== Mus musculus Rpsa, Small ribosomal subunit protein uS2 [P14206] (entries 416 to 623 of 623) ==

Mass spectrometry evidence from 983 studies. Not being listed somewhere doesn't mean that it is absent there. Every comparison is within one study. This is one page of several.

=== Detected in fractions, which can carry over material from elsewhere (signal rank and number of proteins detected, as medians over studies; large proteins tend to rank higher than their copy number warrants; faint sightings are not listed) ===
* intestinal organoids, mitochondria	#140 of 2700 (1 study)
* mesothelial cells, membranes	#210 of 6000 (1 study)
* E0771 LM2 cells, plasma membrane	#160 of 3300 (1 study)
* 4T1 cells, small extracellular vesicles	#160 of 3300 (2 studies, 120 to 200)
* embryonic stem cells, ribosome pellet	#76 of 730 (1 study)
* iKras PDAC cells, RNA-bound proteins (OOPS interface)	#130 of 2200 (1 study)
* hepatocytes, culture medium	#110 of 1400 (1 study)
* iKras PDAC cells, OOPS organic phase	#150 of 2600 (1 study)
* liver, membranes	#170 of 3500 (1 study)
* dental epithelium, cytoplasm	#86 of 790 (1 study)
* embryonic fibroblasts, culture medium	#140 of 2200 (2 studies, 86 to 200)
* bone marrow c-Kit+ cells, culture medium	#100 of 1000 (1 study)
* hippocampus, cytosol	#280 of 7800 (1 study)
* inferior colliculus, synaptosome-enriched P2 fraction	#220 of 4700 (1 study)
* bone marrow-derived macrophages, culture medium	#120 of 1200 (1 study)
* liver, cytoplasm	#270 of 6600 (1 study)
* TKE2 cells, extracellular vesicles	#120 of 1200 (1 study)
* astrocytes, culture medium	#220 of 3400 (1 study)
* C2C12 cells, extracellular vesicles	#88 of 540 (1 study)
* liver, nuclear extract	#310 of 6500 (1 study)
* AML12 cells, extracellular vesicles	#59 of 240 (1 study)
* hepatic stellate cells, membranes	#240 of 3900 (1 study)
* SCLC cells, extracellular vesicles	#190 of 2300 (1 study)
* cortical cultures, culture medium	#200 of 2500 (1 study)
* retina photoreceptor segments, photoreceptor segments	#220 of 3000 (1 study)
* pancreas, extracellular matrix-enriched fraction	#140 of 1200 (1 study)
* 9091 pancreatic cancer cells, culture medium	#220 of 2700 (1 study)
* dental epithelium, nucleus	#190 of 2000 (1 study)
* embryonic tissues, ribosomes	#100 of 570 (1 study)
* bone marrow neutrophils, neutrophil extracellular traps	#290 of 4600 (1 study)
* testis, 80S ribosomes	#160 of 1400 (1 study)
* primary myoblasts, cytoplasm	#270 of 3800 (1 study)
* embryonic stem cells, acid-extracted histones	#120 of 720 (2 studies, 37 to 200)
* bone marrow neutrophils, neutrophil extracellular traps (Mus musculus with SFTS virus)	#290 of 4200 (1 study)
* small intestinal epithelial cells, membranes	#360 of 6400 (1 study)
* brain endothelial cells, extracellular vesicles	#310 of 4900 (1 study)
* pachytene/diplotene/diakinesis spermatocytes, chromatin	#200 of 2000 (1 study)
* dermal fibroblasts, culture medium	#160 of 1200 (2 studies, 120 to 190)
* embryonic stem cells, nuclear extract	#260 of 3200 (2 studies, 210 to 320)
* fibroblasts, culture medium	#210 of 1900 (2 studies, 150 to 260)
* C2C12 cells, nucleus	#370 of 5800 (1 study)
* cytotoxic T cells, culture medium	#160 of 1000 (1 study)
* B16-F10 cells, protein aggregates	#190 of 1400 (1 study)
* hippocampus, soluble fraction	#200 of 1500 (1 study)
* 8661 pancreatic cancer cells, culture medium	#270 of 2600 (1 study)
* cytotoxic T cells, extracellular vesicles	#180 of 1100 (2 studies, 88 to 260)
* RAW264.7 cells, phagosomes	#280 of 2800 (1 study)
* kidney, nuclear extract	#460 of 7200 (1 study)
* C2C12 myotubes, culture medium	#190 of 1200 (1 study)
* cortical cultures, culture medium (Mus musculus with Human alphaherpesvirus 1)	#280 of 2600 (1 study)
* skeletal muscle, soluble fraction	#300 of 3100 (1 study)
* brain endothelial cells, culture medium	#260 of 2000 (1 study)
* MC38 cells, culture medium	#240 of 1800 (1 study)
* MIN6 cells, culture medium	#190 of 1100 (1 study)
* primary neurons, culture medium	#130 of 470 (1 study)
* hippocampus, P2 membrane fraction	#330 of 2900 (1 study)
* 4T1 cells, big extracellular vesicles	#160 of 620 (1 study)
* cultured cancer cell lines, extracellular vesicles	#230 of 1400 (1 study)
* brown adipocytes, mitochondria	#360 of 3200 (1 study)
* dermal microvascular endothelial cells, extracellular vesicles	#360 of 3300 (1 study)
* T cells, extracellular vesicles	#160 of 620 (1 study)
* Tm1 cells, culture medium	#190 of 940 (1 study)
* embryonic fibroblasts, chromatin gradient fraction 2	#280 of 1900 (1 study)
* gonadal white adipocytes, culture medium	#520 of 6900 (1 study)
* T-cell blasts, T-cell immunological synaptosomes	#370 of 3300 (1 study)
* brain microvessels, microvascular fragments	#610 of 9100 (1 study)
* epiblast stem cells, chromatin	#410 of 4000 (1 study)
* reprogrammed hepatocytes, culture medium	#280 of 1700 (1 study)
* Melan-a cells, culture medium	#200 of 850 (1 study)
* Neuro-2a cells, insoluble fraction	#190 of 800 (1 study)
* liver, extracellular matrix	#360 of 2800 (1 study)
* MC3T3-E1 cells, matrix vesicles	#280 of 1600 (1 study)
* cerebral cortex, synaptic fraction	#290 of 1700 (1 study)
* lung, nuclear extract	#610 of 7400 (1 study)
* heart, mitochondria	#300 of 1700 (3 studies, 270 to 900)
* 4T1 cells, extracellular vesicles	#240 of 1100 (1 study)
* retina outer nuclear layer, outer nuclear layer	#410 of 3200 (1 study)
* 3T3-J2 fibroblasts, culture medium	#240 of 1100 (1 study)
* pancreatic cancer cells, culture medium	#390 of 2800 (1 study)
* brown adipose tissue, mitochondria	#480 of 4300 (1 study)
* MH-S cells, extracellular vesicles	#480 of 4300 (1 study)
* liver, pericentric heterochromatin	#340 of 2100 (1 study)
* pluripotent stem cells, chromatin	#570 of 5600 (1 study)
* skeletal muscle, myofibrillar fraction	#250 of 1100 (1 study)
* spinal cord, insoluble fraction	#500 of 3800 (1 study)
* B16-F10 cells, extracellular vesicles	#310 of 1400 (2 studies, 220 to 390)
* gastrocnemius muscle, soluble fraction	#540 of 4300 (1 study)
* kidney, extracted fraction	#400 of 2300 (1 study)
* tail tendon, soluble fraction	#430 of 2600 (1 study)
* primary hepatocytes, insoluble fraction	#400 of 2200 (1 study)
* heart, membranes	#600 of 4900 (1 study)
* embryonic stem cells, mitotic chromosomes	#490 of 3100 (1 study)
* leptotene/zygotene spermatocytes, chromatin	#360 of 1700 (1 study)
* brain, mitochondria	#430 of 2400 (1 study)
* T-cell blasts, exosomes	#500 of 3100 (1 study)
* lung, soluble fraction	#410 of 1900 (1 study)
* lung, extracellular vesicles	#570 of 3600 (1 study)
* brain and spinal cord, myelin	#630 of 4400 (1 study)
* hippocampus, synaptosomes	#530 of 3100 (5 studies, 340 to 1400)
* brain, extracellular vesicles	#600 of 3700 (1 study)
* lung, insoluble fraction	#440 of 2000 (1 study)
* primary hepatocytes, culture medium	#550 of 2900 (1 study)
* adipocytes, extracellular vesicles	#440 of 1800 (1 study)
* embryonic fibroblasts, chromatin gradient fraction 4	#470 of 1900 (1 study)
* cerebral cortex, synaptoneurosomes	#1000 of 8600 (1 study)
* cerebral cortex, synaptosomes	#930 of 6400 (2 studies, 570 to 1300)
* early differentiated embryonic stem cells, chromatin	#860 of 4200 (1 study)
* striatum, synaptosomes	#1200 of 7800 (1 study)
* embryonic stem cells, chromatin	#980 of 4200 (3 studies, 720 to 1100)
* liver, post-nuclear supernatant	#940 of 3800 (1 study)
* cortical neuron neurites, neurites	#1100 of 4500 (1 study)

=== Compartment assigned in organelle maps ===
* ribosome	kidney, liver, tibialis anterior muscle

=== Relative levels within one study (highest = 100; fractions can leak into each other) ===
* blastocyst 100, morula 48, germinal vesicle oocytes 22, 1-cell embryo 16, down to 2-cell embryo 9
* liver 100, kidney 54, brain 43
* intestinal crypt (Paneth cell-enriched) 100, intestinal villus 36, intestinal smooth muscle 29
* thymus 100, spleen 78, lung 27, kidney 7
* blastocyst 100, morula 64, 8-cell embryo 33, MII oocytes 27, down to late 2-cell embryo 15
* brain pericentric heterochromatin 100, liver nucleus 81, brain nucleus 67, liver pericentric heterochromatin 24
* tendon 100, muscle-tendon junction 66, skeletal muscle 47
* BV-2 cells 100, microglia 51, cultured microglia 31
* liver 100, kidney 52, brain 32
* liver 100, bone marrow 87, spleen 76, stomach 63, down to lung 27
* paw skin 100, dorsal root ganglion 88, sciatic nerve 48, dorsal spinal cord 27
* fractions of neural stem cells: cytosol 100, whole 56, nucleus 16
* cone photoreceptors 100, retina 88, rod photoreceptors 42
* fractions of 4T1 cells: 2800 g pellet 100, large extracellular vesicles 65, small extracellular vesicles 44, blebbisomes 40, down to motile vesicles 3

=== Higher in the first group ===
* 8-cell embryo vs 4-cell embryo — mouse oocytes and preimplantation embryos — 1.8× (n=3)
* angiotensin II infusion vs saline — aorta segments of adult male Apoe-/- mice — 1.8× (n=48)
* high-fat diet vs regular chow diet, 3 months — aorta of Ldlr-deficient mice — 1.5× (n=4)
* high-fat diet vs regular chow diet, 6 months — aorta of Ldlr-deficient mice — 1.6× (n=4)
* LPS + IL-4 stimulation vs naive — primary B cells from mouse lymph nodes, activated in culture — 2× (n=3)
* activated vs naive — primary B cells from mouse lymph nodes — 3.8× (n=3)
* LPS and IL-4 (24 h) vs naive — CD19+ B cells sorted from lymph nodes of adult C57BL/6 mice — 2.5× (n=3)
* anti-CD40 (40 h) vs naive — B cells purified from lymph nodes of adult C57BL/6 mice — 1.9× (n=3)
* anti-CD40 + IL-4 (40 h) vs naive — B cells purified from lymph nodes of adult C57BL/6 mice — 2× (n=3)
* anti-IgM (40 h) vs naive — B cells purified from lymph nodes of adult C57BL/6 mice — 3.1× (n=3)
* anti-IgM + anti-CD40 (40 h) vs naive — B cells purified from lymph nodes of adult C57BL/6 mice — 3.2× (n=3); this study has 2 more such comparisons
* blastocyst vs full-grown oocyte — blastocysts from C57BL/6J female x PWK/PhJ male mice, cultured in vitro from 8-cell embryos vs full-grown oocytes of C57BL/6J female mice — 4.3× (n=2)
* unstable plaque vs healthy plaque-free artery — carotid artery and aortic vessel segments of ApoE-/- C57BL/6J mice on a high-fat diet after tandem stenosis surgery — 1.8× (n=8)
* 24 h anti-CD3/CD28 activation vs resting, wild type — naive CD4 T cells sorted from lymph nodes of mice — 1.7× (n=3)
* neonatal vs normal-hearing adult — cochleae of male BALB/c mice vs cochleae of adult male BALB/c mice — 1.7× (n=3)
* wild-type C. rodentium-attached cells (6 dpi) vs uninfected — EpCAM+ colonic epithelial cells sorted from distal colon of C57BL/6 mice — 1.3× (n=3)
* C. rodentium-attached vs non-attached cells, wild-type infection at 6 dpi — EpCAM+ colonic epithelial cells sorted from distal colon of C57BL/6 mice — 1.9× (n=3)
* C. rodentium-attached vs non-attached cells, CRM12 infection at 6 dpi — EpCAM+ colonic epithelial cells sorted from distal colon of C57BL/6 mice — 1.6× (n=3)
* 8 weeks high-fat diet vs 8 weeks regular chow — epididymal visceral white adipose tissue of mice — 1.8× (n=5)
* 4 weeks high-fat diet then 4 weeks chow vs 8 weeks regular chow — epididymal visceral white adipose tissue of mice — 1.8× (n=5)
* medium from Atg7 knockout adipocytes vs medium from wild type adipocytes, both on high-fat diet — medium conditioned for 24 h by gonadal white adipose tissue adipocytes from high-fat-diet-fed mice — 1.8× (n=4)
* DEN-induced tumor vs saline-treated liver — mitochondria isolated from liver of adult C3H/HeJ mice — 1.6× (n=8)
* DEN-induced tumor vs nontumor tissue of DEN-treated mice — mitochondria isolated from liver of adult C3H/HeJ mice — 1.6× (n=9)
* MYC-driven hepatocellular carcinoma (MYC on) vs normal liver (MYC off) — liver of LAP-tTA/tetO-MYC mice — 3.6× (n=9)
* IL-4 and IL-33 vs untreated — cultured primary mouse mast cells — 1.8× (n=4)
* IgE, IL-4 and IL-33 vs untreated — cultured primary mouse mast cells — 2.3× (n=4)
* 8F mini-oocytes (day 21) vs in vivo fully grown oocytes — oocyte-like cells (mini-oocytes) induced in culture from mouse embryonic stem cells vs fully grown oocytes collected from ovaries of mice — 1.5× (n=3)
* morula vs 8-cell embryo — mouse oocytes and pre-implantation embryos, zona pellucida removed — 3.4× (n=2)
* morula vs 8-cell embryo — mouse oocytes and preimplantation embryos — 1.9× (n=3)
* 24 h activation with anti-CD3/CD28 vs resting, young mice — naive CD4+ T cells purified from spleens of mice — 2.2× (n=3)
* 24 h 2D culture of primary hepatocytes vs whole liver — primary hepatocytes isolated from liver of adult male C57BL/6NTac mice and 2D-cultured vs liver of adult male C57BL/6NTac mice — 2.3× (n=8)
* activated (CD11a-positive) vs control (CD11a-negative) CD4+ T cells, in P2rx7 knockout mice — flow-sorted splenic CD4+ T cells from Plasmodium chabaudi-infected mice at day 6 of infection — 1.6× (n=3)
* glutamatergic neuron-specific Fbxo7 knockout vs wild type — synaptic membrane fraction from striatum of mice — 1.6× (n=3)
* smooth muscle-specific LRP1 knockout vs wild type — superior mesenteric artery of 14-week-old mice — 3.2× (n=4)
* corneal abrasion (18 h) vs basal, in Pax6+/+ mice — tears of adult female mice — 1.5× (n=5)

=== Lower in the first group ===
* trametinib plus nintedanib (7 days) vs untreated — secreted proteins in concentrated culture supernatant of mouse 9091 pancreatic cancer cells — 1.8× (n=3)
* obese vs lean mice, ultracentrifugation-isolated AdEVs — adipocyte-derived extracellular vesicles from epididymal white adipose tissue of male C57BL/6J mice, isolated by ultracentrifugation — 2.1× (n=4)
* M1 polarisation vs M0, wild-type macrophages — conditioned medium (secretome) of cultured wild-type mouse bone marrow-derived macrophages — 1.8× (n=4)
* 4 weeks vs 1 week of age — brain of C57BL/6J mice — 1.8× (n=9)
* Beng50 vs untreated, wild-type cells — cultured mouse cells with wild-type ZNG1 — 1.5× (n=4)
* 50 nM rapamycin (40 h) vs DMSO in Ctu1 knockout cells — mouse EPP2 pancreatic cancer cells with doxycycline-induced Cas9 — 1.5× (n=5)
* day 4 neutrophils vs day 0 progenitors, control cells — neutrophils differentiated from mouse Hoxb8 cells for 4 days vs mouse Hoxb8 cell-derived progenitors, before differentiation — 2.1× (n=3)
* postnatal day 30 vs postnatal day 1, wild type — whole lenses of postnatal day 30 C57BL/6J mice vs whole lenses of postnatal day 1 C57BL/6J mice — 1.5× (n=3)
* day 21 vs day 7 of osteogenic differentiation — matrix vesicles isolated from extracellular matrix of MC3T3-E1 mouse osteoblast cultures — 1.9× (n=3)
* Mycobacterium abscessus infection vs uninfected — microvesicles isolated from culture medium of mouse RAW 264.7 macrophages — 1.6× (n=3)
* 14-week-old vs 4-week-old females — sciatic nerve of C57BL/6J mice — 1.5× (n=3)
* p300/CBP double knockout (day 5) vs wild type — tibialis anterior skeletal muscle of adult mice — 1.3× (n=3)
* 4 weeks vs 1 week of age — spleen of C57BL/6J mice — 1.5× (n=10)
* fluvastatin pre-treatment vs none, both LPS + IL-4 in normal medium — splenic B cells from adult C57BL/6J mice — 1.5× (n=4)
* fluvastatin pre-treatment vs none, both LPS + IL-4 in cholesterol-free medium — splenic B cells from adult C57BL/6J mice — 1.6× (n=4)

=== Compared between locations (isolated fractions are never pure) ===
* MoVes vs small EVs — extracellular vesicles from mouse 4T1 breast cancer cells — 13× lower (n=3)
* MoVes vs large EVs — extracellular vesicles from mouse 4T1 breast cancer cells — 25× lower (n=3)
* brain capillary fraction vs whole brain lysate — Mus musculus — 1.7× higher (n=4)
* isolated brain endothelial cells vs full brain tissue — Mus musculus — 1.5× higher (n=4)
* GFP-positive interneurons vs GFP-negative cells, both from sham mice — Mus musculus — 1.8× higher (n=6)
* dorsal spinal cord vs dorsal root ganglia — Mus musculus — 3.1× lower (n=6)
* heart vs skeletal muscle — Mus musculus — 2.1× lower (n=4)
* hippocampus vs cerebral cortex — Mus musculus — 1.5× lower (n=16)
* crypt region (Paneth cell-enriched) vs villi — laser-capture microdissected regions of mouse small intestine — 2.7× higher (n=3)
* crypt region (Paneth cell-enriched) vs smooth muscle — laser-capture microdissected regions of mouse small intestine — 3.6× higher (n=3)
* kidney vs brain — Mus musculus — 1.6× higher (n=2)
* kidney vs liver, ZT4 — Mus musculus nuclear extract — 1.6× lower (n=3)
* kidney vs liver, ZT7 — Mus musculus nuclear extract — 2.4× lower (n=3)
* kidney vs liver, ZT10 — Mus musculus nuclear extract — 3× lower (n=3)
* liver vs brain — Mus musculus — 2.3× higher (n=2)
* liver vs brain — Mus musculus — 3.1× higher (n=2)
* lung vs kidney — Mus musculus — 3.2× higher (n=3)
* lung vs liver — Mus musculus membranes — 3.3× lower (n=3)
* lung vs liver, ZT7 — Mus musculus nuclear extract — 2.9× lower (n=3)
* lung vs liver, ZT10 — Mus musculus nuclear extract — 2.6× lower (n=3)
* nucleus vs whole cell input — mouse neural stem cells — 3.4× lower (n=4)
* nucleus vs cytosol — mouse neural stem cells — 6.1× lower (n=4)
* preCFU-E vs preMegE, both wild type — Mus musculus — 1.7× higher (n=3)
* outer nuclear layer vs photoreceptor segments, in control mice — Mus musculus — 2.2× lower (n=6)
* epithelial cell-enriched fraction vs whole jejunum tissue — Mus musculus — 1.6× lower (n=9)
* TIS vs parental cell lysate — Mus musculus T-cell blasts — 4.1× lower (n=3)
* exosomes vs parental cell lysate — Mus musculus T-cell blasts — 3.7× lower (n=3)
* TIS vs parental cell lysate — Mus musculus T-cell blasts — 3.5× lower (n=3)
* exosomes vs parental cell lysate — Mus musculus T-cell blasts — 1.6× lower (n=3)

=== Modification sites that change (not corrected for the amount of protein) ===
* Y139 phosphorylation (P14206): TCR stimulation (120 s) vs unstimulated — short-term expanded primary CD4+ T cells from mouse lymph nodes and spleen — 1.9× lower (n=3)
* Y204 phosphorylation (P14206): Fgfr2 lacking exon 18 overexpression vs GFP — mouse NMuMG mammary epithelial cells stably expressing the indicated construct — quantified only in Fgfr2-dE18 (n=4)
* Y204 phosphotyrosine (P14206): Fgfr2 lacking exon 18 vs full-length Fgfr2 — mouse NMuMG mammary epithelial cells stably expressing the indicated construct — 1.9× higher (n=3)